2-Hydroxy-4-methylvaleric acid

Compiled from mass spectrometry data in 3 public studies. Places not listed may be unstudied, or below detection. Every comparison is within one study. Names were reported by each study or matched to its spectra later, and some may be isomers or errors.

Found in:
• whole animal (Caenorhabditis elegans)  1 study
• feces (Homo sapiens)  1 study
• blood plasma (Mus musculus)  1 study

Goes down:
• whole Caenorhabditis elegans worms; fasting for 4 hours vs fed ad libitum: quantified only in fed (n=3)